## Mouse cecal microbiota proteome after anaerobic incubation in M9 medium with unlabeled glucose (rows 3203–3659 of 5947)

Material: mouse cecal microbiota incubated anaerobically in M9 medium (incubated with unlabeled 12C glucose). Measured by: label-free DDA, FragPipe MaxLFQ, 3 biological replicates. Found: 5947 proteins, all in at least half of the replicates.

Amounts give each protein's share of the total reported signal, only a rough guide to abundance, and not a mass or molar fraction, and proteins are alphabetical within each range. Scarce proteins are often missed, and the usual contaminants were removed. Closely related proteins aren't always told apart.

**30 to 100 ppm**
Eef1a1, Elongation factor 1-alpha 1
Krt19, Keratin, type I cytoskeletal 19
Maoa, Amine oxidase [flavin-containing] A
MGYG000321732_03980, hypothetical protein
MGYG000321743_03299, 30S ribosomal protein S11
MGYG000321743_03324, 50S ribosomal protein L4
MGYG000321747_03400, Phosphoribosylformylglycinamidine synthase
MGYG000321764_01546, Phosphoserine aminotransferase
MGYG000321766_02653, Ribosome-binding ATPase YchF
MGYG000321791_02291, hypothetical protein
MGYG000321805_03602, Asparagine--tRNA ligase
MGYG000321807_00915, Elongation factor Tu
MGYG000321817_00390, Chaperone protein HtpG
MGYG000321831_02516, 10 kDa chaperonin
MGYG000321831_03543, Elongation factor G
MGYG000321863_00381, Reverse rubrerythrin-1
MGYG000321863_00656, hypothetical protein
MGYG000321863_02417, Oxaloacetate decarboxylase alpha chain
MGYG000321912_00372, Chaperone protein DnaK
MGYG000321949_02533, Glyceraldehyde-3-phosphate dehydrogenase
MGYG000321974_02576, Glyceraldehyde-3-phosphate dehydrogenase A
MGYG000322002_01695, 50S ribosomal protein L3
MGYG000322026_01397, Caffeyl-CoA reductase-Etf complex subunit CarE
MGYG000322078_03689, Malonyl CoA-acyl carrier protein transacylase
MGYG000322105_00046, Phosphoribosylamine--glycine ligase
MGYG000322139_00402, DNA-directed RNA polymerase subunit beta'
MGYG000322144_01159, hypothetical protein
MGYG000322191_02438, DNA gyrase subunit A
MGYG000322193_01240, Apulose-4-phosphate transketolase subunit A
MGYG000322201_03335, 30S ribosomal protein S4
MGYG000322269_00189, 10 kDa chaperonin
MGYG000322288_00313, hypothetical protein
MGYG000322289_01715, 30S ribosomal protein S15
MGYG000322367_01260, NAD(P)H-quinone oxidoreductase subunit K, chloroplastic
MGYG000322458_01307, 30S ribosomal protein S15
MGYG000322474_01952, Aspartate carbamoyltransferase catalytic subunit
MGYG000322486_01298, NADP-specific glutamate dehydrogenase
MGYG000322486_02651, 50S ribosomal protein L16
MGYG000322493_01059, Acyl-CoA dehydrogenase, short-chain specific
MGYG000322613_02121, Phosphoenolpyruvate carboxykinase (ATP)
MGYG000322627_00239, Cell shape-determining protein MreB
MGYG000322627_01008, Phenylalanine--tRNA ligase alpha subunit
MGYG000322631_01381, putative nicotinate-nucleotide pyrophosphorylase [carboxylating]
MGYG000322639_01104, HTH-type transcriptional repressor PurR
MGYG000322653_02677, 50S ribosomal protein L1
MGYG000322673_00958, Pyruvate, phosphate dikinase
MGYG000322682_01629, Phosphate acetyltransferase
MGYG000322709_03212, 30S ribosomal protein S7
MGYG000322824_02466, V-type sodium ATPase catalytic subunit A
MGYG000322872_02778, Methylthioribulose-1-phosphate dehydratase
MGYG000322874_00775, hypothetical protein
MGYG000322902_00242, CTP synthase
MGYG000322975_00633, L-rhamnose isomerase
MGYG000323012_00620, Ketol-acid reductoisomerase (NADP(+))
MGYG000323038_00068, 50S ribosomal protein L7/L12
MGYG000323040_01823, Methylmalonyl-CoA mutase large subunit
MGYG000323044_01941, Apulose-4-phosphate transketolase subunit B
MGYG000323127_01146, 50S ribosomal protein L7/L12
MGYG000323130_00727, Lysine--tRNA ligase
MGYG000323149_01729, Acryloyl-CoA reductase electron transfer subunit gamma
MGYG000323156_00115, Methylmalonyl-CoA mutase large subunit
MGYG000323191_01982, Urease accessory protein UreE
MGYG000323203_01278, 50S ribosomal protein L16
MGYG000323209_03943, Enolase
MGYG000323238_05044, Formate acetyltransferase 1
MGYG000323242_01864, Dihydroorotate dehydrogenase B (NAD(+)), electron transfer subunit
MGYG000323275_01880, hypothetical protein
MGYG000323289_01647, hypothetical protein
MGYG000323296_00227, Elongation factor Tu
MGYG000323421_01344, ATP synthase subunit alpha
MGYG000323440_00025, 4-hydroxy-tetrahydrodipicolinate synthase
MGYG000323440_02454, Dihydroorotate dehydrogenase B (NAD(+)), electron transfer subunit
MGYG000323517_00407, hypothetical protein
MGYG000323576_00221, hypothetical protein
MGYG000323576_00903, putative N-acetyl-LL-diaminopimelate aminotransferase
MGYG000323785_02158, Membrane-bound lytic murein transglycosylase F
MGYG000324085_00871, Caffeyl-CoA reductase-Etf complex subunit CarE
MGYG000324136_01225, Tryptophan synthase beta chain
MGYG000324184_02744, hypothetical protein
MGYG000324259_01402, Phenylalanine--tRNA ligase beta subunit
MGYG000324259_02147, hypothetical protein
MGYG000324324_00237, Tryptophan synthase beta chain
MGYG000324460_00993, Elongation factor G
MGYG000324470_02034, Putative alkyl/aryl-sulfatase YjcS
MGYG000324474_00789, Carbamoyl-phosphate synthase large chain
MGYG000324559_01635, Adenosylhomocysteinase
MGYG000324623_00311, hypothetical protein
MGYG000324743_00014, dTDP-glucose 4,6-dehydratase 2
MGYG000324752_01643, Oligopeptide-binding protein AppA
MGYG000324826_03391, Inner membrane ABC transporter permease protein YcjP
MGYG000324920_00302, hypothetical protein
MGYG000324920_03032, Acetolactate synthase large subunit IlvB1
MGYG000325044_01079, Transcription termination/antitermination protein NusA
MGYG000325108_00549, Sulfite reductase [ferredoxin]
MGYG000325166_00155, L-fucose isomerase
MGYG000325182_01717, Beta-1,4-mannooligosaccharide phosphorylase
MGYG000325182_03332, hypothetical protein
MGYG000325200_01782, Oligopeptide-binding protein AppA
MGYG000325200_02088, Phosphoglucomutase
MGYG000325286_02430, 30S ribosomal protein S16
MGYG000325306_00271, Phenylalanine--tRNA ligase beta subunit
MGYG000325310_00864, N-acetyl-gamma-glutamyl-phosphate reductase
MGYG000325310_01416, Meso-diaminopimelate D-dehydrogenase
MGYG000325310_01686, Phosphomannomutase/phosphoglucomutase
MGYG000325327_00345, Chemotaxis protein CheY
MGYG000325346_00205, Prolyl endopeptidase
MGYG000325346_01024, 30S ribosomal protein S15
MGYG000325346_01506, Tyrosine--tRNA ligase
MGYG000325351_01666, 50S ribosomal protein L4
MGYG000325380_00279, UDP-glucose 4-epimerase
MGYG000325415_00373, putative ribonucleotide transport ATP-binding protein mkl
MGYG000325430_00079, 50S ribosomal protein L11
MGYG000325433_01397, hypothetical protein
MGYG000325469_01360, DNA-directed RNA polymerase subunit beta'
MGYG000325519_03158, hypothetical protein
MGYG000325532_00499, Phosphoribosylformylglycinamidine synthase
MGYG000325582_00765, Adenylosuccinate lyase
MGYG000325587_00961, Phosphoenolpyruvate carboxykinase (ATP)
MGYG000325622_00131, hypothetical protein
MGYG000325648_01993, Chemotaxis protein CheA
MGYG000325666_00146, Pyrophosphate--fructose 6-phosphate 1-phosphotransferase
MGYG000325666_01675, DNA-directed RNA polymerase subunit beta
MGYG000325706_01557, O-acetyl-L-homoserine sulfhydrylase
MGYG000325708_00083, Ribosome hibernation promotion factor
MGYG000325761_02182, Protein translocase subunit SecD
MGYG000325877_00646, Reverse rubrerythrin-1
MGYG000326055_01775, hypothetical protein
MGYG000326116_00372, hypothetical protein
MGYG000326362_03331, TonB-dependent receptor P3
MGYG000326401_01548
MGYG000326411_02577, Purine-binding protein
MGYG000326510_00158, D-galactose-binding periplasmic protein
MGYG000326568_02150, TonB-dependent receptor SusC
MGYG000326623_01839, 50S ribosomal protein L1
MGYG000326681_02490, Phosphoenolpyruvate-protein phosphotransferase
MGYG000326834_00737, Elongation factor Ts, mitochondrial
MGYG000326834_01224, Beta-barrel assembly-enhancing protease
MGYG000327170_00525, Altronate oxidoreductase
MGYG000327170_01622, Glucokinase
MGYG000327170_02451, Xylose isomerase
MGYG000327198_01703, Triosephosphate isomerase
MGYG000327204_02090, Efflux pump periplasmic linker BepF
MGYG000327285_00574, Ketol-acid reductoisomerase (NAD(+))
MGYG000327466_00023, 30S ribosomal protein S10
MGYG000327551_00711, Putative aminotransferase/MSMEI_6121
MGYG000327694_01938, Branched-chain-amino-acid aminotransferase
MGYG000327750_01031, Pyrophosphate--fructose 6-phosphate 1-phosphotransferase
MGYG000327779_00043, hypothetical protein
MGYG000327779_00702, ATP synthase subunit b, sodium ion specific
MGYG000328029_01808, putative glucosamine-6-phosphate deaminase 2
MGYG000328111_00470, Evolved beta-galactosidase subunit alpha
MGYG000328360_00412, 30S ribosomal protein S9
MGYG000328364_00223, 50S ribosomal protein L4
MGYG000328392_00993, Pyruvate:ferredoxin oxidoreductase
MGYG000328421_01005, Aspartokinase 3
MGYG000328544_01265, Membrane lipoprotein TmpC
MGYG000328569_01369, 50S ribosomal protein L3
MGYG000328599_01490, Flagellin
MGYG000328706_01902, Trigger factor
MGYG000328851_01299, Threonine--tRNA ligase 2
MGYG000329148_02434, Oligosaccharides import ATP-binding protein MsmX
MGYG000329165_00149, Chaperone protein ClpB
MGYG000329219_00622, Corrinoid/iron-sulfur protein small subunit
MGYG000329340_02437, Uridine kinase
MGYG000329445_01040, 50S ribosomal protein L5
MGYG000329517_02646, Short-chain-enoyl-CoA hydratase
MGYG000329526_00957, Peptide chain release factor 1
MGYG000329615_00568, Glyceraldehyde-3-phosphate dehydrogenase
MGYG000329615_00914, Glucose-1-phosphate adenylyltransferase
MGYG000329765_00066, Choloylglycine hydrolase
MGYG000329990_02164, hypothetical protein
MGYG000330085_02162, NAD-specific glutamate dehydrogenase
MGYG000330312_01304, Formate--tetrahydrofolate ligase
MGYG000330416_01642, Efflux pump periplasmic linker BepF
MGYG000330455_02443, hypothetical protein
MGYG000330473_02786, 30S ribosomal protein S17
MGYG000330562_02082, Oligosaccharides import ATP-binding protein MsmX
MGYG000330725_00479, S-adenosylmethionine synthase
MGYG000330765_01548
MGYG000330780_01274, hypothetical protein
MGYG000330780_01434, hypothetical protein
MGYG000330875_00212, Beta-glucuronidase
MGYG000330875_02204, Nicotinate phosphoribosyltransferase pncB2
MGYG000330949_00452, 50S ribosomal protein L4
MGYG000331110_00297, Polyphosphate:AMP phosphotransferase
MGYG000331201_01020, S-ribosylhomocysteine lyase
MGYG000331269_00621, Malate dehydrogenase
MGYG000331389_01563, Chaperone protein HtpG
MGYG000331678_00120, Phosphoglycerate kinase
MGYG000331711_00434, N-acetylmannosamine kinase
MGYG000331717_00950, hypothetical protein
MGYG000331866_00049, 2,3-bisphosphoglycerate-independent phosphoglycerate mutase
MGYG000331866_01438, Cell division protein FtsZ
MGYG000331866_01523, Ribosomal RNA small subunit methyltransferase A
MGYG000331866_01659, hypothetical protein
MGYG000331866_02079, hypothetical protein
MGYG000331968_01428, ATP-dependent Clp protease ATP-binding subunit ClpX
MGYG000332029_02111, Formate acetyltransferase
MGYG000332122_01688, Aspartate/prephenate aminotransferase
MGYG000332193_00281, Phosphoribosylaminoimidazole-succinocarboxamide synthase
MGYG000332220_00858, Na(+)-translocating NADH-quinone reductase subunit A
MGYG000332227_00929, Apulose-4-phosphate transketolase subunit A
MGYG000332227_01233, Phosphoglucosamine mutase
MGYG000332383_00616, Galactose-1-phosphate uridylyltransferase
MGYG000332562_02318, Pyruvate, phosphate dikinase
MGYG000332896_01967, 3-methyl-2-oxobutanoate hydroxymethyltransferase
MGYG000332913_01362, Ketol-acid reductoisomerase (NADP(+))
MGYG000333189_02504, Propionyl-CoA carboxylase beta chain
MGYG000333298_01439, hypothetical protein
MGYG000333347_01377, ATP synthase gamma chain
MGYG000333565_00457, 30S ribosomal protein S5
MGYG000333774_02745, Dihydroorotase
MGYG000334011_02395, 30S ribosomal protein S9
MGYG000334691_00066, hypothetical protein
MGYG000335430_01436, hypothetical protein
MGYG000335547_00626, hypothetical protein
MGYG000336174_01515, hypothetical protein
MGYG000336243_01905, hypothetical protein
MGYG000336341_00965, Carbon monoxide dehydrogenase 1
MGYG000336404_01611, 3-oxoacyl-[acyl-carrier-protein] synthase 3
MGYG000336822_00992, Butyrate kinase 2
MGYG000337065_01944, Phosphoribosylaminoimidazole-succinocarboxamide synthase
MGYG000337148_01712, Polyribonucleotide nucleotidyltransferase
MGYG000337406_00368, Na(+)-translocating NADH-quinone reductase subunit F
MGYG000337464_00137, Na(+)-translocating ferredoxin:NAD(+) oxidoreductase complex subunit B
MGYG000337575_01208, Na(+)-translocating ferredoxin:NAD(+) oxidoreductase complex subunit B
MGYG000337683_02374, Pyruvate:ferredoxin oxidoreductase
MGYG000338438_00284, hypothetical protein
MGYG000338906_01101, putative multiple-sugar transport system permease YteP
MGYG000339288_01624, hypothetical protein
MGYG000339352_01993, Trigger factor
MGYG000340547_02054, hypothetical protein
MGYG000341208_01182, hypothetical protein
MGYG000341420_01180, Aspartate-semialdehyde dehydrogenase
MGYG000341461_00278, Polyribonucleotide nucleotidyltransferase
MGYG000341471_02238, hypothetical protein
MGYG000341496_01045, Serine hydroxymethyltransferase
MGYG000341977_00100, Phosphoribosylformylglycinamidine synthase
MGYG000342154_00841, Elongation factor Tu
MGYG000342154_01423, Phosphoglycerate kinase
MGYG000342316_01589, Lysine-sensitive aspartokinase 3
MGYG000342353_00052, hypothetical protein
MGYG000342573_01692, NADP-specific glutamate dehydrogenase
MGYG000342645_00845, ATP-dependent Clp protease ATP-binding subunit ClpX
MGYG000342671_00206, DNA-directed RNA polymerase subunit beta'
MGYG000342946_01523, Putative agmatine deiminase
MGYG000342949_01642, PTS system sorbose-specific EIIB component
MGYG000342999_02432, Glutamine synthetase
MGYG000343033_01320, Cell division ATP-binding protein FtsE
MGYG000343298_03665, hypothetical protein
MGYG000345091_01327, O-acetyl-L-homoserine sulfhydrylase
MGYG000345500_01350, Transketolase
MGYG000345803_00726, 1,4-dihydroxy-2-naphthoyl-CoA synthase
MGYG000345952_00704, hypothetical protein
MGYG000346396_01691, Queuine tRNA-ribosyltransferase
MGYG000346396_02832, hypothetical protein
MGYG000346723_02481, Flavo-diiron protein FprA1
MGYG000347331_02107, 30S ribosomal protein S13
MGYG000347395_00926, hypothetical protein
MGYG000348225_01640, Inositol 2-dehydrogenase/D-chiro-inositol 3-dehydrogenase
MGYG000348425_01338, Polyribonucleotide nucleotidyltransferase
MGYG000348496_00199, hypothetical protein
MGYG000348524_00525, Multidrug resistance protein MdtE
MGYG000348750_01769, Tol-Pal system protein TolQ
MGYG000349183_00316, hypothetical protein
MGYG000349254_02994, Glyceraldehyde-3-phosphate dehydrogenase A
MGYG000349428_01541, UDP-galactopyranose mutase
MGYG000349595_01076, hypothetical protein
MGYG000349679_01199, 50S ribosomal protein L20
MGYG000349705_01795, Caffeyl-CoA reductase-Etf complex subunit CarD
MGYG000350385_01925, hypothetical protein
MGYG000350975_02042, Caffeyl-CoA reductase-Etf complex subunit CarD
MGYG000351041_01547, Corrinoid/iron-sulfur protein small subunit
MGYG000351119_01759, Protein QmcA
MGYG000351362_00287, 30S ribosomal protein S9
MGYG000351416_01827, putative lipoprotein YiaD
MGYG000351476_01605, Transcription antitermination protein NusB
MGYG000352451_02428, Lactate racemase
MGYG000353432_01900, Chromosome partition protein Smc
MGYG000353615_01524, Aldehyde-alcohol dehydrogenase
MGYG000353639_01436, 2-isopropylmalate synthase
MGYG000354105_01283, Caffeyl-CoA reductase-Etf complex subunit CarE
MGYG000354182_00984, Methylmalonyl-CoA mutase
MGYG000354193_01556, hypothetical protein
MGYG000354815_01146, hypothetical protein
MGYG000355477_01186, Caffeyl-CoA reductase-Etf complex subunit CarE
MGYG000355589_02765, Phenylalanine--tRNA ligase alpha subunit
MGYG000356133_00967, Trigger factor
MGYG000356185_00198, Fused isobutyryl-CoA mutase
MGYG000356884_01180, Fused isobutyryl-CoA mutase
MGYG000357359_00553, Oligosaccharides import ATP-binding protein MsmX
MGYG000357964_00783, Phosphoglucomutase
MGYG000358601_00091, Chemotaxis protein PomA
MGYG000358617_01334, Methionyl-tRNA formyltransferase
MGYG000358854_01377, 60 kDa chaperonin
MGYG000358934_02496, hypothetical protein
MGYG000359686_00635, Protein QmcA
MGYG000360411_01402, Aspartate--tRNA(Asp) ligase
MGYG000360463_01781, hypothetical protein
MGYG000360468_00781, hypothetical protein
MGYG000360486_00742, hypothetical protein
MGYG000360887_01052, hypothetical protein
MGYG000361565_00443, Alternate 30S ribosomal protein S14
MGYG000361601_00283, Propionyl-CoA carboxylase beta chain
MGYG000362045_01562, Reverse rubrerythrin-1
MGYG000362264_00613, Glutamine synthetase
MGYG000362358_02263, Phosphoenolpyruvate carboxykinase (ATP)
MGYG000362427_00654, ATP-dependent 6-phosphofructokinase
MGYG000362509_01951, Biosynthetic arginine decarboxylase
MGYG000362887_02193, Quinolinate synthase A
MGYG000363243_01018, Glycine--tRNA ligase
MGYG000363391_02036, Phosphoenolpyruvate carboxykinase (ATP)
MGYG000363552_02674, hypothetical protein
MGYG000364379_02167, 50S ribosomal protein L31
MGYG000364521_00093, Outer membrane protein assembly factor BamA
MGYG000364521_02736, hypothetical protein
MGYG000365099_00647, hypothetical protein
MGYG000365166_00722, 50S ribosomal protein L11
MGYG000365571_01914, 50S ribosomal protein L15
MGYG000365628_02094, hypothetical protein
MGYG000365686_01260, hypothetical protein
MGYG000367240_02386, V-type sodium ATPase subunit B
MGYG000367628_00862, 3-oxoacyl-[acyl-carrier-protein] synthase 2
MGYG000367911_01855, N-carbamoyl-D-amino acid hydrolase
MGYG000368101_01492, Serine hydroxymethyltransferase
MGYG000368306_01696, Glycine--tRNA ligase
MGYG000369150_00232, Glucose-1-phosphate adenylyltransferase
MGYG000369150_00843, Bifunctional alpha-galactosidase/sucrose kinase AgaSK
MGYG000369162_01618, 3-hydroxybutyryl-CoA dehydrogenase
MGYG000369206_01649, Enolase
MGYG000369289_01530, hypothetical protein
MGYG000369479_00222, Outer membrane protein P1
MGYG000369962_02087, Alpha-amylase
MGYG000370303_00895, hypothetical protein
MGYG000370360_00242, Propanediol utilization protein PduB
MGYG000372048_01341, 50S ribosomal protein L18
MGYG000372577_02589, Peptidyl-tRNA hydrolase
MGYG000372663_00589, putative dual-specificity RNA methyltransferase RlmN
MGYG000372677_01088, Translation initiation factor IF-2
MGYG000372735_00852, Elongation factor Tu
MGYG000373090_01519, 50S ribosomal protein L13
MGYG000373571_00460, Inosine-5'-monophosphate dehydrogenase
MGYG000373571_01358, Translation initiation factor IF-2
MGYG000373926_00298, tRNA threonylcarbamoyladenosine biosynthesis protein TsaB
MGYG000374022_00672, hypothetical protein
MGYG000374319_00193, ATP-dependent zinc metalloprotease FtsH
MGYG000374319_02103, DEAD-box ATP-dependent RNA helicase CshB
MGYG000374595_02221, hypothetical protein
MGYG000374829_01390, Glyceraldehyde-3-phosphate dehydrogenase A
MGYG000375161_02128, Adenine phosphoribosyltransferase
MGYG000375241_00235, Serine hydroxymethyltransferase
MGYG000375670_01183, putative formate transporter 1
MGYG000375716_01128, hypothetical protein
MGYG000375820_00313, hypothetical protein
MGYG000376305_01270, Oligopeptidase A
MGYG000377527_01022, NAD-specific glutamate dehydrogenase
MGYG000377787_00726, 50S ribosomal protein L7/L12
MGYG000377942_02013, hypothetical protein
MGYG000378259_00759, Single-stranded DNA-binding protein
MGYG000379387_03000, Aspartate--tRNA(Asp) ligase
MGYG000379421_01246, Lactate utilization protein B
MGYG000379797_00318, hypothetical protein
MGYG000379898_00285, Septation ring formation regulator EzrA
MGYG000380124_00930, Argininosuccinate synthase
MGYG000380719_00854
MGYG000380765_01031, 2-dehydro-3-deoxygluconokinase
MGYG000381491_00658, 50S ribosomal protein L16
MGYG000383509_01299, Galactokinase
MGYG000383556_01591, Enolase
MGYG000383892_00438, Aspartyl/glutamyl-tRNA(Asn/Gln) amidotransferase subunit B
MGYG000384447_01625, UDP-N-acetyl-D-mannosamine dehydrogenase
MGYG000384472_01508, NADP-specific glutamate dehydrogenase
MGYG000384603_02306, Thiazole synthase
MGYG000384654_00837, Glycogen phosphorylase
MGYG000384727_00897, Glucose-1-phosphate adenylyltransferase
MGYG000384911_01751, D-galactonate dehydratase family member
MGYG000385574_00602, Malate dehydrogenase
MGYG000385947_00457, Lon protease 1
MGYG000385947_01796, Shikimate dehydrogenase (NADP(+))
MGYG000385947_01902, UDP-N-acetylglucosamine 1-carboxyvinyltransferase 2
MGYG000387687_00497, hypothetical protein
MGYG000388011_00888, Galactose/methyl galactoside import ATP-binding protein MglA
MGYG000388012_00234, Formate acetyltransferase
MGYG000388400_02038, Small ribosomal subunit biogenesis GTPase RsgA
MGYG000388535_02235, Argininosuccinate lyase
MGYG000388878_00032, hypothetical protein
MGYG000388924_00624, S-adenosylmethionine synthase
MGYG000389391_01029, hypothetical protein
MGYG000389674_02028, Phosphoribosylaminoimidazole-succinocarboxamide synthase
MGYG000390497_00134, hypothetical protein
MGYG000390736_00253, Formate--tetrahydrofolate ligase
MGYG000390872_01529, Ribosomal protein S12 methylthiotransferase RimO
MGYG000390976_01569, Elongation factor G 2
MGYG000390976_01656, 50S ribosomal protein L4
MGYG000391221_00912, hypothetical protein
MGYG000391592_02274, 3-hydroxybutyryl-CoA dehydrogenase
MGYG000392035_02400, Glucose-6-phosphate isomerase
MGYG000392818_00797, Chaperone protein DnaK
MGYG000393086_00090, tRNA (guanine-N(7)-)-methyltransferase
MGYG000393086_01898, Hydroxypyruvate reductase
MGYG000393743_02006, Phosphoglucomutase
MGYG000393956_00666, Outer membrane protein 40
MGYG000394021_00702, Pyruvate, phosphate dikinase
MGYG000394115_01423, hypothetical protein
MGYG000394197_01551, Malate dehydrogenase
MGYG000394860_00927, 50S ribosomal protein L11
MGYG000397836_02293, Multifunctional cyclase-dehydratase-3-O-methyl transferase TcmN
MGYG000398596_01171, Pyruvate synthase subunit PorA
MGYG000398696_00582, Propanediol dehydratase medium subunit
MGYG000398696_01758, 30S ribosomal protein S5
MGYG000398874_00698, hypothetical protein
MGYG000399279_00926, Pyrophosphate--fructose 6-phosphate 1-phosphotransferase
MGYG000400048_01783, 50S ribosomal protein L3
MGYG000402953_00537, DNA-directed RNA polymerase subunit alpha
MGYG000403841_01840, O-acetylserine sulfhydrylase
MGYG000403901_00133, D-lactate dehydrogenase
MGYG000404268_00780, GDP-6-deoxy-D-mannose reductase
MGYG000404533_01766, hypothetical protein
MGYG000405206_01306, Elongation factor Tu
MGYG000405947_01119, 50S ribosomal protein L25
MGYG000406148_00530, hypothetical protein
MGYG000406298_00623, 50S ribosomal protein L5
MGYG000407455_00132, Phosphoribosylamine--glycine ligase
MGYG000407876_00248, Orotidine 5'-phosphate decarboxylase
MGYG000407876_01454, Pyrophosphate--fructose 6-phosphate 1-phosphotransferase
MGYG000407876_01768, Glutamyl-tRNA(Gln) amidotransferase subunit A
MGYG000407948_01662, UDP-glucose 4-epimerase
MGYG000409021_00139, Dihydroorotate dehydrogenase B (NAD(+)), catalytic subunit
MGYG000409021_01452, N,N'-diacetyllegionaminic acid synthase
MGYG000409292_01956, hypothetical protein
MGYG000409377_01997, hypothetical protein
MGYG000409394_00775, hypothetical protein
MGYG000410215_00019, Carbon monoxide dehydrogenase 1
MGYG000410403_01171, Glycogen phosphorylase
MGYG000410429_00571, hypothetical protein
MGYG000410496_00303, hypothetical protein
MGYG000410939_00932, Propanediol utilization protein PduA
MGYG000411896_02038, Ribosomal silencing factor RsfS
MGYG000412059_01601, Putative cysteine protease YraA
MGYG000412059_01777, 2,3-bisphosphoglycerate-independent phosphoglycerate mutase
MGYG000412875_01918, hypothetical protein
MGYG000415465_00020, 50S ribosomal protein L24
MGYG000416033_00737, putative protein
MGYG000425146_00076, Ion-translocating oxidoreductase complex subunit B
MGYG000425378_00768, Alpha-galactosidase AgaA
MGYG000425673_01663, Metalloprotease TldD
MGYG000426636_00605, hypothetical protein
MGYG000427203_01988, Tryptophan--tRNA ligase
MGYG000427327_00965, GTP-binding protein TypA/BipA
MGYG000429683_01862, Protein GrpE
MGYG000429733_01433, Glycogen synthase
MGYG000430084_01666, 2,3-dimethylmalate dehydratase large subunit
MGYG000430327_02850, Low specificity L-threonine aldolase
MGYG000431287_00169, hypothetical protein
MGYG000434146_01657, Serine--tRNA ligase
MGYG000434146_02550, Malonyl CoA-acyl carrier protein transacylase
Slc25a5, ADP/ATP translocase 2